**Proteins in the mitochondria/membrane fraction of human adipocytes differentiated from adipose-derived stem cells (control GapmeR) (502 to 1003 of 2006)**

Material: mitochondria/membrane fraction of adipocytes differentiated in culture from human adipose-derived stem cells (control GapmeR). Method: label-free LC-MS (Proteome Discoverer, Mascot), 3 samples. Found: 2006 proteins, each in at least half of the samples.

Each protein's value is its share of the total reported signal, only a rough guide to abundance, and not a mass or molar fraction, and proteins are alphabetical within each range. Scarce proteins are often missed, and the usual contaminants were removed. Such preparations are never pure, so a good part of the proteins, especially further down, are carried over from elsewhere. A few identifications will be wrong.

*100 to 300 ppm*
  ATP-binding cassette sub-family B member 10, mitochondrial (ABCB10)
  ATP-binding cassette sub-family D member 1 (ABCD1)
  Acyl-coenzyme A thioesterase 9, mitochondrial (ACOT9)
  Lysosomal acid phosphatase (ACP2)
  Long-chain-fatty-acid--CoA ligase 5 (ACSL5)
  Alkyldihydroxyacetonephosphate synthase, peroxisomal (AGPS)
  Adenylate kinase 2, mitochondrial (AK2)
  GTP:AMP phosphotransferase AK3, mitochondrial (AK3)
  Adenylate kinase 4, mitochondrial (AK4)
  Aldo-keto reductase family 1 member B1 (AKR1B1)
  AP-3 complex subunit beta-1 (AP3B1)
  Rho guanine nucleotide exchange factor 17 (ARHGEF17)
  ADP-ribosylation factor-like protein 8B (ARL8B)
  Argininosuccinate synthase (ASS1)
  Atlastin-3 (ATL3)
  Calcium-transporting ATPase type 2C member 1 (ATP2C1)
  ATP synthase F(0) complex subunit g, mitochondrial (ATP5MG)
  V-type proton ATPase subunit d 1 (ATP6V0D1)
  Probable phospholipid-transporting ATPase IIA (ATP9A)
  Complement C3 (C3)
  PAT complex subunit CCDC47 (CCDC47)
  T-complex protein 1 subunit theta (CCT8)
  CD151 antigen (CD151)
  Leukocyte surface antigen CD47 (CD47)
  CD81 antigen (CD81)
  Cell division control protein 42 homolog (CDC42)
  CDK5 regulatory subunit-associated protein 3 (CDK5RAP3)
  Choline/ethanolaminephosphotransferase 1 (CEPT1)
  Liver carboxylesterase 1 (CES1)
  Creatine kinase S-type, mitochondrial (CKMT2)
  Clathrin interactor 1 (CLINT1)
  Collagen alpha-1(XVIII) chain (COL18A1)
  Coatomer subunit gamma-1 (COPG1)
  Carnitine O-palmitoyltransferase 2, mitochondrial (CPT2)
  Plasma membrane ascorbate-dependent reductase CYBRD1 (CYBRD1)
  Cytochrome c1, heme protein, mitochondrial (CYC1)
  Cytochrome c (CYCS)
  Lanosterol 14-alpha demethylase (CYP51A1)
  Drebrin (DBN1)
  Dynactin subunit 1 (DCTN1)
  Probable ATP-dependent RNA helicase DDX17 (DDX17)
  Neutrophil defensin 1 (DEFA1)
  Derlin-1 (DERL1)
  Diacylglycerol O-acyltransferase 1 (DGAT1)
  Dehydrogenase/reductase SDR family member 4 (DHRS4)
  DnaJ homolog subfamily C member 11 (DNAJC11)
  DnaJ homolog subfamily C member 13 (DNAJC13)
  Dihydropyrimidinase-related protein 2 (DPYSL2)
  3-beta-hydroxysteroid-Delta(8),Delta(7)-isomerase (EBP)
  Elongation factor 1-gamma (EEF1G)
  Epidermal growth factor receptor (EGFR)
  EH domain-containing protein 1 (EHD1)
  Endoplasmic reticulum-Golgi intermediate compartment protein 1 (ERGIC1)
  Endoplasmic reticulum resident protein 29 (ERP29)
  Fatty acid-binding protein 5 (FABP5)
  Constitutive coactivator of PPAR-gamma-like protein 1 (FAM120A)
  Protein FAM8A1 (FAM8A1)
  Prolyl endopeptidase FAP (FAP)
  Flotillin-1 (FLOT1)
  Flotillin-2 (FLOT2)
  Formin-like protein 3 (FMNL3)
  Glucose-6-phosphate 1-dehydrogenase (G6PD)
  Polypeptide N-acetylgalactosaminyltransferase 2 (GALNT2)
  Lysosomal acid glucosylceramidase (GBA1)
  Golgi-specific brefeldin A-resistance guanine nucleotide exchange factor 1 (GBF1)
  Elongation factor G, mitochondrial (GFM1)
  Golgin subfamily A member 2 (GOLGA2)
  Glycerol-3-phosphate acyltransferase 3 (GPAT3)
  Glypican-1 (GPC1)
  Glycerol-3-phosphate dehydrogenase, mitochondrial (GPD2)
  General transcription factor II-I (GTF2I)
  Histone H3.3 (H3-3A)
  GDH/6PGL endoplasmic bifunctional protein (H6PD)
  Beta-hexosaminidase subunit beta (HEXB)
  HLA class I histocompatibility antigen, C alpha chain (HLA-C)
  Heterogeneous nuclear ribonucleoproteins A2/B1 (HNRNPA2B1)
  Heterogeneous nuclear ribonucleoprotein H (HNRNPH1)
  Heterogeneous nuclear ribonucleoprotein K (HNRNPK)
  Heterogeneous nuclear ribonucleoprotein L (HNRNPL)
  Heterogeneous nuclear ribonucleoprotein U-like protein 2 (HNRNPUL2)
  Heterochromatin protein 1-binding protein 3 (HP1BP3)
  Inverted formin-2 (INF2)
  Integrin alpha-5 (ITGA5)
  Integrin alpha-6 (ITGA6)
  Integrin alpha-7 (ITGA7)
  Isovaleryl-CoA dehydrogenase, mitochondrial (IVD)
  Putative keratin-87 protein (KRT87P)
  LIM and SH3 domain protein 1 (LASP1)
  L-lactate dehydrogenase B chain (LDHB)
  LIM domain and actin-binding protein 1 (LIMA1)
  Alpha-2-macroglobulin receptor-associated protein (LRPAP1)
  LRRN4 C-terminal-like protein (LRRN4CL)
  Microtubule-actin cross-linking factor 1, isoforms 1/2/3/4/5 (MACF1)
  Dolichyl-diphosphooligosaccharide--protein glycosyltransferase subunit MAGT1 (MAGT1)
  Amine oxidase [flavin-containing] A (MAOA)
  Microtubule-associated protein 1B (MAP1B)
  Methylcrotonoyl-CoA carboxylase subunit alpha, mitochondrial (MCCC1)
  Methylcrotonoyl-CoA carboxylase beta chain, mitochondrial (MCCC2)
  Malate dehydrogenase, cytoplasmic (MDH1)
  NADP-dependent malic enzyme (ME1)
  NAD-dependent malic enzyme, mitochondrial (ME2)
  Mannose-P-dolichol utilization defect 1 protein (MPDU1)
  C-type mannose receptor 2 (MRC2)
  Large ribosomal subunit protein mL37 (MRPL37)
  Monofunctional C1-tetrahydrofolate synthase, mitochondrial (MTHFD1L)
  Neuron navigator 1 (NAV1)
  NBAS subunit of NRZ tethering complex (NBAS)
  NADH dehydrogenase [ubiquinone] 1 alpha subcomplex subunit 10, mitochondrial (NDUFA10)
  NADH dehydrogenase [ubiquinone] flavoprotein 2, mitochondrial (NDUFV2)
  Serine/threonine-protein kinase Nek9 (NEK9)
  Nidogen-1 (NID1)
  Nucleophosmin (NPM1)
  Succinyl-CoA:3-ketoacid coenzyme A transferase 1, mitochondrial (OXCT1)
  PALM2-AKAP2 fusion protein (PALM2AKAP2)
  Propionyl-CoA carboxylase alpha chain, mitochondrial (PCCA)
  Platelet-derived growth factor receptor beta (PDGFRB)
  D-3-phosphoglycerate dehydrogenase (PHGDH)
  Plakophilin-1 (PKP1)
  Procollagen-lysine,2-oxoglutarate 5-dioxygenase 2 (PLOD2)
  Mitochondrial-processing peptidase subunit alpha (PMPCA)
  Mitochondrial-processing peptidase subunit beta (PMPCB)
  Polyribonucleotide nucleotidyltransferase 1, mitochondrial (PNPT1)
  Thioredoxin-dependent peroxide reductase, mitochondrial (PRDX3)
  Peroxiredoxin-6 (PRDX6)
  Protein PRRC2C (PRRC2C)
  Prostaglandin F2 receptor negative regulator (PTGFRN)
  Prostaglandin reductase 3 (PTGR3)
  Peroxidasin homolog (PXDN)
  Glutamine--tRNA ligase (QARS1)
  Ras-related protein Rab-14 (RAB14)
  Ras-related protein Rab-5C (RAB5C)
  Ras-related protein Rab-8A (RAB8A)
  Ras-related C3 botulinum toxin substrate 1 (RAC1)
  RNA-binding motif protein, X chromosome (RBMX)
  Receptor expression-enhancing protein 5 (REEP5)
  Raftlin (RFTN1)
  Transforming protein RhoA (RHOA)
  Mitochondrial Rho GTPase 1 (RHOT1)
  Mitochondrial Rho GTPase 2 (RHOT2)
  Regulator of microtubule dynamics protein 3 (RMDN3)
  Large ribosomal subunit protein uL1 (RPL10A)
  Large ribosomal subunit protein eL20 (RPL18A)
  Large ribosomal subunit protein eL19 (RPL19)
  Large ribosomal subunit protein uL23 (RPL23A)
  Large ribosomal subunit protein uL29 (RPL35)
  Large ribosomal subunit protein uL2 (RPL8)
  Small ribosomal subunit protein uS17 (RPS11)
  Small ribosomal subunit protein uS5 (RPS2)
  Small ribosomal subunit protein eS27 (RPS27)
  Small ribosomal subunit protein eS6 (RPS6)
  Small ribosomal subunit protein uS4 (RPS9)
  Small ribosomal subunit protein uS2 (RPSA)
  Sorting and assembly machinery component 50 homolog (SAMM50)
  Secretory carrier-associated membrane protein 2 (SCAMP2)
  Saccharopine dehydrogenase-like oxidoreductase (SCCPDH)
  Sterol carrier protein 2 (SCP2)
  Succinate dehydrogenase [ubiquinone] iron-sulfur subunit, mitochondrial (SDHB)
  Protein sel-1 homolog 1 (SEL1L)
  Methanethiol oxidase (SELENBP1)
  Septin-9 (SEPTIN9)
  14-3-3 protein sigma (SFN)
  Sideroflexin-1 (SFXN1)
  Solute carrier family 12 member 4 (SLC12A4)
  Excitatory amino acid transporter 1 (SLC1A3)
  Mitochondrial dicarboxylate carrier (SLC25A10)
  Solute carrier family 2, facilitated glucose transporter member 4 (SLC2A4)
  Adenosine 3'-phospho 5'-phosphosulfate transporter 1 (SLC35B2)
  Amino acid transporter heavy chain SLC3A2 (SLC3A2)
  Sortilin (SORT1)
  SPARC (SPARC)
  Signal recognition particle receptor subunit alpha (SRPRA)
  Serine/arginine-rich splicing factor 8 (SRSF8)
  Signal transducer and activator of transcription 3 (STAT3)
  Synaptophysin-like protein 1 (SYPL1)
  Serine/threonine-protein kinase TAO1 (TAOK1)
  Transducin beta-like protein 2 (TBL2)
  Testis-expressed protein 264 (TEX264)
  Thy-1 membrane glycoprotein (THY1)
  Mitochondrial import inner membrane translocase subunit TIM44 (TIMM44)
  Transmembrane 9 superfamily member 3 (TM9SF3)
  Transmembrane 9 superfamily member 4 (TM9SF4)
  Protein lifeguard 3 (TMBIM1)
  Transmembrane emp24 domain-containing protein 10 (TMED10)
  Voltage-gated monoatomic cation channel TMEM109 (TMEM109)
  Transmembrane protein 119 (TMEM119)
  Putative divalent cation/proton antiporter TMEM165 (TMEM165)
  Transmembrane protein 214 (TMEM214)
  Transmembrane protein 43 (TMEM43)
  Transmembrane protein 87A (TMEM87A)
  Thioredoxin-related transmembrane protein 1 (TMX1)
  Protein disulfide-isomerase TMX3 (TMX3)
  Transportin-1 (TNPO1)
  Tensin-1 (TNS1)
  Tumor protein D54 (TPD52L2)
  Translocator protein (TSPO)
  Thiosulfate sulfurtransferase (TST)
  Vitamin K epoxide reductase complex subunit 1 (VKORC1)
  14-3-3 protein gamma (YWHAG)

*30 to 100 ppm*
  Alpha-aminoadipic semialdehyde synthase, mitochondrial (AASS)
  Phospholipid-transporting ATPase ABCA1 (ABCA1)
  ATP-binding cassette sub-family B member 6 (ABCB6)
  Iron-sulfur clusters transporter ABCB7, mitochondrial (ABCB7)
  Palmitoyl-protein thioesterase ABHD10, mitochondrial (ABHD10)
  Isobutyryl-CoA dehydrogenase, mitochondrial (ACAD8)
  Complex I assembly factor ACAD9, mitochondrial (ACAD9)
  Short/branched chain specific acyl-CoA dehydrogenase, mitochondrial (ACADSB)
  Acetyl-coenzyme A synthetase, cytoplasmic (ACSS2)
  Actin, alpha skeletal muscle (ACTA1)
  Alpha-adducin (ADD1)
  Gamma-adducin (ADD3)
  Acylglycerol kinase, mitochondrial (AGK)
  Glycogen debranching enzyme (AGL)
  Ferroptosis suppressor protein 1 (AIFM2)
  A-kinase anchor protein 1, mitochondrial (AKAP1)
  Succinate-semialdehyde dehydrogenase, mitochondrial (ALDH5A1)
  Alpha-amylase 1 (AMY1A)
  Anoctamin-6 (ANO6)
  AP-1 complex subunit gamma-1 (AP1G1)
  AP-1 complex subunit mu-1 (AP1M1)
  AP-3 complex subunit delta-1 (AP3D1)
  Amyloid beta A4 precursor protein-binding family B member 1-interacting protein (APBB1IP)
  Amyloid beta precursor like protein 2 (APLP2)
  Apolipoprotein L2 (APOL2)
  Aquaporin-7 (AQP7)
  Coatomer subunit delta (ARCN1)
  Rho GTPase-activating protein 17 (ARHGAP17)
  Rho guanine nucleotide exchange factor 2 (ARHGEF2)
  ADP-ribosylation factor-like protein 6-interacting protein 1 (ARL6IP1)
  Atlastin-2 (ATL2)
  Sodium/potassium-transporting ATPase subunit beta-3 (ATP1B3)
  ATP synthase F(0) complex subunit e, mitochondrial (ATP5ME)
  ATP synthase F(0) complex subunit f, mitochondrial (ATP5MF)
  ATP synthase F(0) complex subunit k, mitochondrial (ATP5MK)
  V-type proton ATPase catalytic subunit A (ATP6V1A)
  Lipid droplet-regulating VLDL assembly factor AUP1 (AUP1)
  Golgi-resident adenosine 3',5'-bisphosphate 3'-phosphatase (BPNT2)
  Complement component 1 Q subcomponent-binding protein, mitochondrial (C1QBP)
  Caprin-1 (CAPRIN1)
  Caveolin-2 (CAV2)
  T-complex protein 1 subunit beta (CCT2)
  T-complex protein 1 subunit delta (CCT4)
  Membrane cofactor protein (CD46)
  Serine/threonine-protein kinase MRCK alpha (CDC42BPA)
  Cocaine esterase (CES2)
  Cofilin-1 (CFL1)
  Chloride channel CLIC-like protein 1 (CLCC1)
  H(+)/Cl(-) exchange transporter 7 (CLCN7)
  ATP-dependent clpX-like chaperone, mitochondrial (CLPX)
  2',3'-cyclic-nucleotide 3'-phosphodiesterase (CNP)
  Catechol O-methyltransferase (COMT)
  Cytochrome c oxidase subunit 5B, mitochondrial (COX5B)
  Carnitine O-palmitoyltransferase 1, muscle isoform (CPT1B)
  Carnitine O-acetyltransferase (CRAT)
  Exportin-2 (CSE1L)
  Catenin alpha-1 (CTNNA1)
  Catenin beta-1 (CTNNB1)
  Cathepsin Z (CTSZ)
  Src substrate cortactin (CTTN)
  Dystroglycan 1 (DAG1)
  Aspartate--tRNA ligase, cytoplasmic (DARS1)
  Lipoamide acyltransferase component of branched-chain alpha-keto acid dehydrogenase complex, mitochondrial (DBT)
  L-xylulose reductase (DCXR)
  DNA damage-binding protein 1 (DDB1)
  DDRGK domain-containing protein 1 (DDRGK1)
  ATP-dependent RNA helicase DDX1 (DDX1)
  Spliceosome RNA helicase DDX39B (DDX39B)
  Probable ATP-dependent RNA helicase DDX5 (DDX5)
  Dehydrogenase/reductase SDR family member 7 (DHRS7)
  Dehydrogenase/reductase SDR family member 7B (DHRS7B)
  DnaJ homolog subfamily C member 10 (DNAJC10)
  Dynamin-1-like protein (DNM1L)
  Dynamin-2 (DNM2)
  Dolichol-phosphate mannosyltransferase subunit 1 (DPM1)
  Elongation factor 1-delta (EEF1D)
  Etoposide-induced protein 2.4 homolog (EI24)
  Eukaryotic translation initiation factor 2 subunit 1 (EIF2S1)
  Eukaryotic translation initiation factor 3 subunit B (EIF3B)
  Eukaryotic translation initiation factor 3 subunit C-like protein (EIF3CL)
  Eukaryotic translation initiation factor 5B (EIF5B)
  ER membrane protein complex subunit 2 (EMC2)
  Protein 4.1 (EPB41)
  Epsin-1 (EPN1)
  Epidermal growth factor receptor substrate 15 (EPS15)
  Epidermal growth factor receptor substrate 15-like 1 (EPS15L1)
  Ergosterol biosynthetic protein 28 homolog (ERG28)
  Endoplasmic reticulum metallopeptidase 1 (ERMP1)
  ERO1-like protein alpha (ERO1A)
  FAS-associated factor 2 (FAF2)
  FERM, ARHGEF and pleckstrin domain-containing protein 1 (FARP1)
  Protocadherin Fat 1 (FAT1)
  Squalene synthase (FDFT1)
  Farnesyl pyrophosphate synthase (FDPS)
  NADPH:adrenodoxin oxidoreductase, mitochondrial (FDXR)
  Ferrochelatase, mitochondrial (FECH)
  Acyl-coenzyme A diphosphatase FITM2 (FITM2)
  Peptidyl-prolyl cis-trans isomerase FKBP10 (FKBP10)
  Peptidyl-prolyl cis-trans isomerase FKBP11 (FKBP11)
  Peptidyl-prolyl cis-trans isomerase FKBP8 (FKBP8)
  Filamin-B (FLNB)
  Fibronectin (FN1)
  Ferritin heavy chain (FTH1)
  FUN14 domain-containing protein 2 (FUNDC2)
  Ras GTPase-activating protein-binding protein 1 (G3BP1)
  Galactocerebrosidase (GALC)
  GTPase-activating protein and VPS9 domain-containing protein 1 (GAPVD1)
  Glutamine amidotransferase-like class 1 domain-containing protein 3B, mitochondrial (GATD3B)
  Rab GDP dissociation inhibitor beta (GDI2)
  Growth hormone-inducible transmembrane protein (GHITM)
  Golgi-associated plant pathogenesis-related protein 1 (GLIPR2)
  Guanine nucleotide-binding protein G(I)/G(S)/G(T) subunit beta-2 (GNB2)
  Golgin subfamily A member 3 (GOLGA3)
  Golgi membrane protein 1 (GOLM1)
  Golgi reassembly-stacking protein 2 (GORASP2)
  GPI-anchor transamidase component GPAA1 (GPAA1)
  Glypican-4 (GPC4)
  Glucose-6-phosphate isomerase (GPI)
  Glutathione S-transferase P (GSTP1)
  Histone H1.5 (H1-5)
  Very-long-chain (3R)-3-hydroxyacyl-CoA dehydratase 2 (HACD2)
  Vigilin (HDLBP)
  Hydroxymethylglutaryl-CoA lyase, mitochondrial (HMGCL)
  Heterogeneous nuclear ribonucleoprotein A1-like 2 (HNRNPA1L2)
  Heterogeneous nuclear ribonucleoprotein A3 (HNRNPA3)
  Heterogeneous nuclear ribonucleoprotein M (HNRNPM)
  Heterogeneous nuclear ribonucleoprotein R (HNRNPR)
  Heat shock 70 kDa protein 4 (HSPA4)
  Heat shock protein beta-1 (HSPB1)
  10 kDa heat shock protein, mitochondrial (HSPE1)
  Isoleucine--tRNA ligase, cytoplasmic (IARS1)
  Isocitrate dehydrogenase [NADP] cytoplasmic (IDH1)
  Interleukin enhancer-binding factor 2 (ILF2)
  Integrin alpha-1 (ITGA1)
  Inter-alpha-trypsin inhibitor heavy chain H5 (ITIH5)
  Inositol 1,4,5-trisphosphate-gated calcium channel ITPR1 (ITPR1)
  Tyrosine-protein kinase JAK1 (JAK1)
  KN motif and ankyrin repeat domain-containing protein 2 (KANK2)
  3-ketodihydrosphingosine reductase (KDSR)
  KH domain-containing, RNA-binding, signal transduction-associated protein 1 (KHDRBS1)
  Beta-klotho (KLB)
  Keratin, type I cytoskeletal 18 (KRT18)
  Cytosol aminopeptidase (LAP3)
  Galectin-3 (LGALS3)
  Leucine-rich repeat-containing protein 15 (LRRC15)
  Mesoderm-specific transcript homolog protein (MEST)
  Mitofusin-2 (MFN2)
  Motile sperm domain-containing protein 2 (MOSPD2)
  Large ribosomal subunit protein uL15m (MRPL15)
  Small ribosomal subunit protein uS5m (MRPS5)
  NADH-ubiquinone oxidoreductase chain 5 (MT-ND5)
  C-1-tetrahydrofolate synthase, cytoplasmic (MTHFD1)
  Serine/threonine-protein kinase mTOR (MTOR)
  Unconventional myosin-Ib (MYO1B)
  Alpha-N-acetylglucosaminidase (NAGLU)
  Alpha-soluble NSF attachment protein (NAPA)
  Nicastrin (NCSTN)
  NADH dehydrogenase [ubiquinone] 1 alpha subcomplex subunit 11 (NDUFA11)
  Cytochrome c oxidase subunit NDUFA4 (NDUFA4)
  NADH dehydrogenase [ubiquinone] 1 alpha subcomplex subunit 6 (NDUFA6)
  NADH dehydrogenase [ubiquinone] 1 beta subcomplex subunit 10 (NDUFB10)
  NADH dehydrogenase [ubiquinone] 1 beta subcomplex subunit 11, mitochondrial (NDUFB11)
  NADH dehydrogenase [ubiquinone] iron-sulfur protein 3, mitochondrial (NDUFS3)
  NADH dehydrogenase [ubiquinone] iron-sulfur protein 8, mitochondrial (NDUFS8)
  Non-POU domain-containing octamer-binding protein (NONO)
  Nucleolar protein 56 (NOP56)
  Puromycin-sensitive aminopeptidase (NPEPPS)
  Neuroplastin (NPTN)
  Nuclear pore complex protein Nup93 (NUP93)
  Ornithine aminotransferase, mitochondrial (OAT)
  OCIA domain-containing protein 1 (OCIAD1)
  Protein OS-9 (OS9)
  Mitochondrial inner membrane protein OXA1L (OXA1L)
  Protein kinase C and casein kinase substrate in neurons protein 2 (PACSIN2)
  Poly [ADP-ribose] polymerase 1 (PARP1)
  Poly(rC)-binding protein 2 (PCBP2)
  Propionyl-CoA carboxylase beta chain, mitochondrial (PCCB)
  Protein disulfide-isomerase A5 (PDIA5)
  [Pyruvate dehydrogenase (acetyl-transferring)] kinase isozyme 1, mitochondrial (PDK1)
  Phosphatidylethanolamine-binding protein 1 (PEBP1)
  Peroxisomal biogenesis factor 3 (PEX3)
  Serine/threonine-protein phosphatase PGAM5, mitochondrial (PGAM5)
  Phosphoglycerate kinase 1 (PGK1)
  GPI-anchor transamidase (PIGK)
  GPI-anchor transamidase component PIGT (PIGT)
  Type 2 phosphatidylinositol 4,5-bisphosphate 4-phosphatase (PIP4P2)
  1-phosphatidylinositol 4,5-bisphosphate phosphodiesterase eta-1 (PLCH1)
  5'-3' exonuclease PLD3 (PLD3)
  Perilipin-2 (PLIN2)
  Phospholipid phosphatase 1 (PLPP1)
  Phospholipid phosphatase 3 (PLPP3)
  Plexin-B2 (PLXNB2)
  Patatin-like phospholipase domain-containing protein 2 (PNPLA2)
  Inorganic pyrophosphatase 2, mitochondrial (PPA2)
  Peptidyl-prolyl cis-trans isomerase A (PPIA)
  Peroxiredoxin-1 (PRDX1)
  Peroxiredoxin-2 (PRDX2)
  cAMP-dependent protein kinase catalytic subunit alpha (PRKACA)
  Proteasome subunit alpha type-1 (PSMA1)
  Proteasome subunit alpha type-3 (PSMA3)
  26S proteasome non-ATPase regulatory subunit 1 (PSMD1)
  26S proteasome non-ATPase regulatory subunit 2 (PSMD2)
  Polypyrimidine tract-binding protein 1 (PTBP1)
  Tyrosine-protein phosphatase non-receptor type 1 (PTPN1)
  Ras-related protein Rab-18 (RAB18)
  Ras-related protein Rab-5B (RAB5B)
  Small ribosomal subunit protein RACK1 (RACK1)
  RNA-binding protein Raly (RALY)
  RNA binding motif protein, X-linked-like-1 (RBMXL1)
  Reticulocalbin-3 (RCN3)
  Retinol dehydrogenase 11 (RDH11)
  Retinol dehydrogenase 5 (RDH5)
  Reversion-inducing cysteine-rich protein with Kazal motifs (RECK)
  Protein RER1 (RER1)
  Reticulophagy regulator 3 (RETREG3)
  Ribonuclease inhibitor (RNH1)
  Rho-associated protein kinase 2 (ROCK2)
  Large ribosomal subunit protein uL16 (RPL10)
  Large ribosomal subunit protein uL11 (RPL12)
  Large ribosomal subunit protein uL22 (RPL17)
  Large ribosomal subunit protein eL21 (RPL21)
  Large ribosomal subunit protein eL22 (RPL22)
  Large ribosomal subunit protein uL14 (RPL23)
  Large ribosomal subunit protein uL24 (RPL26)
  Large ribosomal subunit protein eL27 (RPL27)
  Large ribosomal subunit protein uL15 (RPL27A)
  Large ribosomal subunit protein eL28 (RPL28)
  Small ribosomal subunit protein uS11 (RPS14)
  Small ribosomal subunit protein uS9 (RPS16)
  Small ribosomal subunit protein uS13 (RPS18)
  Small ribosomal subunit protein eS26 (RPS26)
  Small ribosomal subunit protein uS7 (RPS5)
  Ras-related GTP-binding protein C (RRAGC)
  Ras-related protein R-Ras2 (RRAS2)
  Ribosomal L1 domain-containing protein 1 (RSL1D1)
  Protein S100-A8 (S100A8)
  Protein S100-A9 (S100A9)
  Small COPII coat GTPase SAR1A (SAR1A)
  Secretory carrier-associated membrane protein 4 (SCAMP4)
  Protein SCO1 homolog, mitochondrial (SCO1)
  Signal peptidase complex catalytic subunit SEC11A (SEC11A)
  Protein transport protein Sec23A (SEC23A)
  Protein transport protein Sec31A (SEC31A)
  Protein transport protein Sec61 subunit beta (SEC61B)
  Septin-7 (SEPTIN7)
  SERPINE1 mRNA-binding protein 1 (SERBP1)
  Splicing factor 3A subunit 1 (SF3A1)
  Splicing factor 3B subunit 2 (SF3B2)
  Beta-sarcoglycan (SGCB)
  Monocarboxylate transporter 2 (SLC16A7)
  Solute carrier family 22 member 23 (SLC22A23)
  Solute carrier family 22 member 3 (SLC22A3)
  Electrogenic aspartate/glutamate antiporter SLC25A12, mitochondrial (SLC25A12)
  Long-chain fatty acid transport protein 4 (SLC27A4)
  Acetyl-coenzyme A transporter 1 (SLC33A1)
  Solute carrier family 38 member 10 (SLC38A10)
  Choline transporter-like protein 1 (SLC44A1)
  Y+L amino acid transporter 2 (SLC7A6)
  Sodium/hydrogen exchanger 1 (SLC9A1)
  Signal peptidase complex subunit 2 (SPCS2)
  Signal peptidase complex subunit 3 (SPCS3)
  Signal recognition particle subunit SRP72 (SRP72)
  Serine/arginine-rich splicing factor 3 (SRSF3)
  Serine/arginine-rich splicing factor 6 (SRSF6)
  Translocon-associated protein subunit gamma (SSR3)
  Translocon-associated protein subunit delta (SSR4)
  Synaptogyrin-2 (SYNGR2)
  E3 ubiquitin-protein ligase synoviolin (SYVN1)
  Transaldolase (TALDO1)
  Antigen peptide transporter 1 (TAP1)
  Antigen peptide transporter 2 (TAP2)
  TAR DNA-binding protein 43 (TARDBP)
  V-type proton ATPase 116 kDa subunit a 3 (TCIRG1)
  T-complex protein 1 subunit alpha (TCP1)
  Transforming growth factor beta receptor type 3 (TGFBR3)
  Trans-Golgi network integral membrane protein 2 (TGOLN2)
  Mitochondrial import inner membrane translocase subunit TIM50 (TIMM50)
  Complex I assembly factor TIMMDC1, mitochondrial (TIMMDC1)
  Calcium load-activated calcium channel (TMCO1)
  Transmembrane emp24 domain-containing protein 7 (TMED7)
  Transmembrane protein 106B (TMEM106B)
  Transmembrane protein 245 (TMEM245)
  Thioredoxin-related transmembrane protein 4 (TMX4)
  Mitochondrial import receptor subunit TOM22 homolog (TOMM22)
  Mitochondrial import receptor subunit TOM40 homolog (TOMM40)
  DNA topoisomerase 1 (TOP1)
  TP53-binding protein 1 (TP53BP1)
  Triosephosphate isomerase (TPI1)
  Tripeptidyl-peptidase 1 (TPP1)
  Elongation factor Ts, mitochondrial (TSFM)
  Tubulin beta-2A chain (TUBB2A)
  Tubulin beta-4B chain (TUBB4B)
  Tubulin beta-6 chain (TUBB6)
  Ubiquitin-like modifier-activating enzyme 1 (UBA1)
  Ubiquitin-associated protein 2-like (UBAP2L)
  Ubiquitin conjugation factor E4 A (UBE4A)
  UTP--glucose-1-phosphate uridylyltransferase (UGP2)
  Cytochrome b-c1 complex subunit 8 (UQCRQ)
  Vesicle-associated membrane protein 3 (VAMP3)
  Vacuolar protein sorting-associated protein 11 homolog (VPS11)
  Vacuolar protein sorting-associated protein 35 (VPS35)
  WD repeat-containing protein 1 (WDR1)
  Exportin-1 (XPO1)
  14-3-3 protein epsilon (YWHAE)